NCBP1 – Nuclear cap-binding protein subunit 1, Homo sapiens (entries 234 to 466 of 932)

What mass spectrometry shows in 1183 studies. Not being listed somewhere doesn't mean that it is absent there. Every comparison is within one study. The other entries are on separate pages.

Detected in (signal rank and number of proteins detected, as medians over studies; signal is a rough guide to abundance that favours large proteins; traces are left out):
  SNU-423 cells: rank 1300 of 6600 (1 study)
  MM.1S cells: rank 1200 of 5600 (8 studies, middle half 1100 to 1600)
  iPSC-derived cortical neurons: rank 1200 of 5500 (2 studies, 1100 to 1300)
  LX-2 cells: rank 1400 of 7300 (2 studies, 1300 to 1500)
  B-ALL cells: rank 700 of 1800 (1 study)
  HepAD38 cells: rank 1100 of 4400 (1 study)
  OVCAR-8 cells: rank 1300 of 6000 (3 studies, 710 to 2100)
  pancreatic stellate cells: rank 1100 of 4200 (1 study)
  451Lu cells: rank 1000 of 4000 (1 study)
  KM12L4a cells: rank 1200 of 5600 (1 study)
  Ewing sarcoma cells: rank 1400 of 7300 (1 study)
  EGI-1 cells: rank 1300 of 5800 (1 study)
  MV4-11 cells: rank 1300 of 6300 (6 studies, 840 to 1700)
  KURAMOCHI cells: rank 1200 of 5100 (1 study)
  imBMEP-A cells: rank 990 of 3500 (1 study)
  trophectoderm-like cells: rank 1600 of 8600 (1 study)
  CD4+ CAR-T cells: rank 1200 of 5100 (1 study)
  HBEC3-KT cells: rank 1100 of 4600 (1 study)
  KMS-34 cells: rank 1200 of 4700 (1 study)
  placenta barrier model: rank 1400 of 7000 (1 study)
  KM12 cells: rank 1200 of 5500 (2 studies, 910 to 1600)
  KM12SM cells: rank 1400 of 6700 (1 study)
  N/TERT keratinocytes: rank 1200 of 4700 (1 study)
  peripheral blood mononuclear cells: rank 1300 of 5900 (5 studies, 1100 to 2700)
  HepG2 cells: rank 1300 of 6000 (20 studies, middle half 1200 to 1500)
  HUVEC-CS cells: rank 1300 of 5900 (1 study)
  SCaBER cells: rank 1300 of 5400 (1 study)
  brain endothelial cells: rank 1600 of 8500 (1 study)
  Hep3B2.1-7 cells: rank 1400 of 6600 (1 study)
  THP-1 macrophages (Homo sapiens with Vaccinia virus): rank 1500 of 7200 (1 study)
  UM-UC-3 cells: rank 1100 of 4100 (2 studies, 580 to 1600)
  DU145 cells: rank 1400 of 6200 (2 studies, 1200 to 1600)
  T2 cells: rank 1200 of 4700 (1 study)
  LNCaP cells: rank 1300 of 6000 (7 studies, 890 to 1700)
  hESC-derived organoids: rank 1500 of 7200 (1 study)
  BPH1 cells: rank 690 of 1600 (1 study)
  pluripotent stem cells: rank 1300 of 5600 (1 study)
  SK-N-BE(2) cells: rank 1400 of 6600 (2 studies, 920 to 1900)
  lung microvascular endothelial cells: rank 1200 of 4600 (1 study)
  monocytes (Homo sapiens with Zika virus): rank 930 of 2800 (1 study)
  iPSC-derived podocytes: rank 1000 of 3400 (1 study)
  NCI-H1975 cells: rank 1300 of 5500 (2 studies, 1200 to 1400)
  NLF cells: rank 1100 of 3600 (1 study)
  TT cells: rank 1600 of 8100 (1 study)
  Ramos cells: rank 1200 of 4500 (5 studies, 760 to 1800)
  CD4+CCR6+ T cells: rank 1200 of 5000 (1 study)
  iPSC-derived myoblasts: rank 1300 of 5700 (1 study)
  THP-1 cells (Homo sapiens with Semliki Forest virus): rank 1200 of 4900 (1 study)
  CaOV3 cells: rank 1300 of 5000 (1 study)
  chronic lymphocytic leukemia cells: rank 1100 of 3800 (3 studies, 820 to 1200)
  colorectal cancer organoids: rank 1400 of 6200 (3 studies, 1400 to 1500)
  iPSC-derived cardiomyocytes: rank 1400 of 6000 (7 studies, 790 to 2400)
  DKFZ-BT40 cells: rank 1400 of 5600 (1 study)
  OCI-AML2 cells: rank 1300 of 5200 (2 studies, 1200 to 1400)
  RC-K8 cells: rank 1600 of 7800 (1 study)
  ARPE-19 cells: rank 1500 of 6600 (2 studies, 1100 to 1900)
  WM239A cells: rank 1500 of 7200 (1 study)
  A549 cells: rank 1400 of 6300 (28 studies, middle half 1100 to 1700)
  patient-derived tumoroids: rank 1500 of 6600 (1 study)
  HUVEC: rank 1500 of 6500 (5 studies, 1100 to 2600)
  lung tumor: rank 1400 of 5700 (4 studies, 1100 to 2600)
  SK-N-BE(2)-C cells: rank 1300 of 4700 (1 study)
  intestine: rank 930 of 2600 (1 study)
  AML cells: rank 1400 of 5800 (4 studies, 700 to 1700)
  PC-3 and PC-3M cells: rank 940 of 2600 (1 study)
  prostate tumor orthograft (Homo sapiens with Mus musculus): rank 1000 of 3000 (1 study)
  SK-MEL-28 cells: rank 1500 of 7000 (2 studies, 1400 to 1700)
  Calu-3 cells: rank 1600 of 7400 (2 studies, 920 to 2200)
  SQ20B cells: rank 1000 of 3200 (1 study)
  Kasumi-1 cells: rank 1200 of 4500 (3 studies, 1100 to 2300)
  low-density neutrophils: rank 1000 of 3200 (1 study)
  neuroblastoma cells: rank 960 of 2700 (2 studies, 750 to 1200)
  Huh7 cells: rank 1500 of 7000 (12 studies, middle half 1100 to 1700)
  Flp-In 293 cells: rank 1600 of 7700 (1 study)
  U251 cells: rank 1400 of 5400 (3 studies, 1100 to 1600)
  differentiated neurons: rank 1000 of 3200 (1 study)
  T-ALL cells: rank 1300 of 4800 (2 studies, 1100 to 1500)
  giant cell tumor of bone cells: rank 1600 of 7000 (1 study)
  SW48 cells: rank 1100 of 3400 (1 study)
  cerebral organoids: rank 1400 of 5400 (9 studies, middle half 1100 to 1600)
  HaCaT cells: rank 1100 of 3200 (8 studies, middle half 870 to 1500)
  Huh1 cells: rank 1400 of 5900 (2 studies, 660 to 2200)
  differentiated neural progenitor cells: rank 1400 of 5900 (1 study)
  U2OS cells: rank 1400 of 5200 (18 studies, middle half 1200 to 1800)
  KM12C cells: rank 1500 of 6800 (1 study)
  BT-20 cells: rank 1500 of 6000 (2 studies, 1100 to 1800)
  pericytes: rank 1500 of 6500 (1 study)
  H441 cells: rank 1600 of 7600 (3 studies, 1600 to 2200)
  PC-3 cells: rank 1400 of 5800 (10 studies, middle half 1300 to 1800)
  jejunal enteroids: rank 1600 of 6700 (1 study)
  pluripotent stem cell-derived neurons: rank 1200 of 4100 (1 study)
  OMM2.3 cells: rank 1100 of 3300 (1 study)
  MEG-01 cells: rank 1600 of 7300 (2 studies, 1600 to 1700)
  EOL-1 cells: rank 1500 of 5900 (1 study)
  neuroepithelial stem cells: rank 1100 of 3200 (1 study)
  HFFF-TERT fibroblasts (Homo sapiens with human cytomegalovirus): rank 1500 of 5800 (1 study)
  pancreatic cancer cell lines: rank 1100 of 3500 (1 study)
  organotypic epidermis: rank 1600 of 6700 (1 study)
  synovial membrane: rank 1600 of 7000 (1 study)
  ME-1 cells: rank 1500 of 5800 (1 study)
  PL45 cells: rank 960 of 2500 (1 study)
  A1847 cells: rank 1300 of 4400 (1 study)
  QBI-293 cells: rank 1600 of 7000 (1 study)
  iPSC-derived retinal pigment epithelium: rank 1700 of 7600 (1 study)
  dermal microvascular endothelial cells: rank 1600 of 6700 (2 studies, 1500 to 1700)
  SW1990 cells: rank 1600 of 7000 (1 study)
  AML blasts: rank 1500 of 5800 (2 studies, 1000 to 1900)
  iPSC-derived cardiomyocyte differentiation culture: rank 1300 of 4400 (1 study)
  BEAS-2B cells: rank 1400 of 5100 (2 studies, 1100 to 1700)
  UPMD2 cells: rank 1100 of 3200 (1 study)
  MDA-MB-231 cells: rank 1300 of 4600 (36 studies, middle half 1100 to 1600)
  SKM-1 cells: rank 1500 of 6000 (1 study)
  activated CD4+ T cells: rank 1100 of 3400 (1 study)
  fibroblasts (Homo sapiens with Human betaherpesvirus 5): rank 1600 of 6900 (1 study)
  H1299 cells: rank 1700 of 7300 (3 studies, 1400 to 2200)
  kidney endothelial cells: rank 1800 of 8500 (1 study)
  iPSC-derived midbrain progenitor cells: rank 1600 of 6700 (1 study)
  MDA-MB-435 cells: rank 880 of 2000 (1 study)
  LGG275 astrocytoma cells: rank 1400 of 5300 (1 study)
  CD34+ hematopoietic stem/progenitor cells: rank 1600 of 7000 (1 study)
  Hs 578T cells: rank 1500 of 5600 (2 studies)
  HEK293 Flp-In cells: rank 1800 of 8400 (1 study)
  diffuse intrinsic pontine glioma cells: rank 1000 of 2600 (1 study)
  telencephalic organoids: rank 1500 of 5900 (1 study)
  PL-21 cells: rank 1500 of 5700 (1 study)
  Ishikawa cells: rank 1500 of 5400 (2 studies, 1100 to 1900)
  143B cells: rank 1400 of 4500 (1 study)
  ERα-CALUX cells: rank 1400 of 4700 (1 study)
  MCF7-TR cells: rank 1100 of 3100 (1 study)
  embryoid bodies: rank 1700 of 7200 (1 study)
  AGS cells: rank 1500 of 5300 (3 studies, 1300 to 1500)
  HaCaT cells (Homo sapiens with Human alphaherpesvirus 1): rank 1500 of 5800 (1 study)
  SCC61 cells: rank 1200 of 3300 (1 study)
  induced regulatory T cells: rank 1200 of 3500 (1 study)
  fibroblasts (Homo sapiens with human cytomegalovirus): rank 1600 of 6600 (1 study)
  T cells: rank 1300 of 3900 (6 studies, 1100 to 1400)
  pancreatic duct-like organoids: rank 1500 of 5200 (2 studies, 1200 to 1700)
  SiHa cells (Homo sapiens with Human papillomavirus type 16): rank 1300 of 3900 (1 study)
  HFFF-TERT fibroblasts: rank 1700 of 6900 (2 studies, 1500 to 1800)
  proximal tubular epithelial cells: rank 1600 of 6400 (1 study)
  lung endothelial cells: rank 1900 of 8500 (1 study)
  HPNE cells: rank 1400 of 4900 (1 study)
  SCC-25 cells: rank 1200 of 3300 (1 study)
  induced neurons: rank 1600 of 5900 (5 studies, 1400 to 2500)
  2102Ep cells: rank 1200 of 3200 (1 study)
  Panc 10.05 cells: rank 1500 of 5500 (1 study)
  EBC-1 cells: rank 1400 of 5000 (2 studies, 1400 to 1500)
  OE19 cells: rank 1200 of 3200 (1 study)
  THP-1 macrophages: rank 1400 of 4800 (8 studies, middle half 1300 to 1500)
  H9 embryonic stem cells: rank 1400 of 4600 (1 study)
  LS174T cells: rank 1400 of 4700 (2 studies, 1400 to 1500)
  cardiac endothelial cells: rank 1900 of 8400 (1 study)
  H1688 cells: rank 960 of 2200 (1 study)
  iPSC-derived astrocytes (Homo sapiens with JC polyomavirus): rank 1800 of 7600 (1 study)
  MCF10A cells: rank 1600 of 6000 (8 studies, middle half 1400 to 1700)
  MRC-5 cells: rank 1400 of 4700 (2 studies, 1200 to 1600)
  PEO1 cells: rank 1600 of 6300 (1 study)
  MRC-5 cells (Homo sapiens with Simian adenovirus Y25 with Severe acute respiratory syndrome coronavirus 2): rank 1600 of 5900 (1 study)
  Calu-3 cells (Homo sapiens with Severe acute respiratory syndrome coronavirus 2): rank 1800 of 7400 (4 studies, 960 to 2200)
  HPDE cells: rank 1100 of 2500 (1 study)
  iPSC-derived microglia: rank 1700 of 6500 (3 studies, 1600 to 1800)
  IMR-90 cells: rank 1800 of 7500 (1 study)
  NCI-H1650 cells: rank 1200 of 3300 (1 study)
  hepatic stellate cells: rank 1700 of 6400 (1 study)
  SUP-T1 cells: rank 1100 of 2700 (2 studies, 950 to 1200)
  RPTEC/TERT1 cells: rank 1200 of 3300 (2 studies, 1100 to 1300)
  mesenchymal stem cells: rank 1700 of 6300 (3 studies, 1600 to 2300)
  OKF6/TERT1 cells: rank 1400 of 4100 (1 study)
  pleura: rank 1600 of 5500 (1 study)
  aortic endothelial cells: rank 1700 of 6100 (2 studies, 1600 to 1800)
  Panc-1 cells: rank 1700 of 6200 (6 studies, 1300 to 2600)
  PNT1A cells: rank 1500 of 5300 (1 study)
  kidney organoids: rank 1300 of 3800 (2 studies, 1100 to 1500)
  CuFi-5 cells: rank 1300 of 3700 (1 study)
  SK-OV-3 cells: rank 1400 of 4400 (4 studies, 1100 to 2500)
  SNU-387 cells: rank 1700 of 6300 (2 studies, 1400 to 2000)
  UMRC-2 cells: rank 1000 of 2400 (1 study)
  endothelial colony forming cells: rank 2000 of 8300 (1 study)
  glioblastoma cells: rank 1700 of 6400 (5 studies, 960 to 3500)
  granulosa cells: rank 1500 of 5200 (2 studies)
  A431 cells: rank 1900 of 7900 (3 studies, 1400 to 1900)
  H460 cells: rank 1500 of 4800 (2 studies, 1400 to 1600)
  PEER cells: rank 1300 of 3400 (1 study)
  SK-BR-3 cells: rank 1600 of 5600 (3 studies, 710 to 3000)
  NCI-H23 cells: rank 1700 of 6100 (2 studies, 1500 to 1800)
  cancer-associated fibroblasts: rank 1800 of 6700 (2 studies, 1700 to 1900)
  AsPC-1 cells: rank 1400 of 4000 (3 studies, 1200 to 1400)
  brain organoids (Homo sapiens with Oropouche virus): rank 1600 of 5200 (1 study)
  neural stem cell spheroids: rank 1100 of 2600 (1 study)
  HFFF-TERT fibroblasts (Homo sapiens with Vaccinia virus): rank 1800 of 6900 (2 studies, 1700 to 2000)
  Huh7 cells (Homo sapiens with MERS coronavirus): rank 1800 of 6900 (1 study)
  patient-derived glioblastoma cells: rank 1400 of 4100 (1 study)
  NBL-S cells: rank 1400 of 3900 (1 study)
  regulatory T cells: rank 1200 of 3100 (1 study)
  CHLA-266 cells: rank 1200 of 2700 (1 study)
  colon organoids: rank 1300 of 3300 (3 studies, 1300 to 2000)
  HEK293T cells (Homo sapiens with Severe acute respiratory syndrome coronavirus 2): rank 1600 of 5200 (1 study)
  liver endothelial cells: rank 2000 of 8400 (1 study)
  prostate cancer organoids: rank 1900 of 7100 (1 study)
  HD-MB03 cells: rank 1500 of 4300 (2 studies, 1400 to 1500)
  SET-2 cells: rank 1700 of 5900 (1 study)
  intestinal epithelial cell monolayers: rank 1700 of 5500 (1 study)
  SUIT-2 cells: rank 1100 of 2300 (2 studies, 1000 to 1100)
  skin-derived mast cells: rank 1400 of 4100 (1 study)
  HPAC cells: rank 1100 of 2400 (3 studies, 820 to 1300)
  C1R cells: rank 1100 of 2200 (1 study)
  cholangiocytes: rank 2000 of 7500 (1 study)
  SKOV3-IP1 cells: rank 1800 of 6300 (1 study)
  RPE1 cells: rank 1400 of 3800 (4 studies, 810 to 2500)
  HFFF-TERT fibroblasts (Homo sapiens with Human betaherpesvirus 5): rank 1900 of 7000 (2 studies, 1400 to 2400)
  22Rv1 cells: rank 1600 of 5100 (8 studies, middle half 1500 to 1900)
  BJ-5ta cells: rank 1800 of 6400 (1 study)
  astrocytes (Homo sapiens with Human immunodeficiency virus 1 with Severe acute respiratory syndrome coronavirus 2): rank 1700 of 5600 (1 study)
  HFF-1 cells (Homo sapiens with Human betaherpesvirus 5): rank 1600 of 5100 (1 study)
  H1792 cells: rank 1200 of 2900 (1 study)
  C-33 A cells: rank 850 of 1400 (1 study)
  triple-negative breast cancer cells: rank 1100 of 2300 (1 study)
  leukemic stem/progenitor cells: rank 2000 of 7800 (1 study)
  HFF-1 cells (Homo sapiens with Monkeypox virus): rank 1300 of 3000 (1 study)
  HSC-6 cells: rank 1300 of 3200 (1 study)
  hCMEC/D3 cells: rank 1700 of 5500 (2 studies, 1200 to 2300)
  RERF-LC-KJ cells: rank 1300 of 3300 (1 study)
  cortical organoids: rank 1600 of 4900 (4 studies, 590 to 1700)
  Patu-T cells: rank 1200 of 2800 (1 study)
  colon cancer cells: rank 1900 of 6100 (1 study)
  astrocytes: rank 1800 of 5600 (1 study)
  mobilized peripheral blood CD34+ cells: rank 2200 of 8300 (1 study)
  AMO-1 cells: rank 1700 of 5300 (1 study)
  ABC-1 cells: rank 1400 of 3300 (1 study)
  vertebra bone marrow: rank 1800 of 5400 (1 study)
  UPMM3 cells: rank 1400 of 3200 (1 study)
  HEL cells: rank 1800 of 5500 (1 study)
  dentate gyrus: rank 1700 of 4900 (1 study)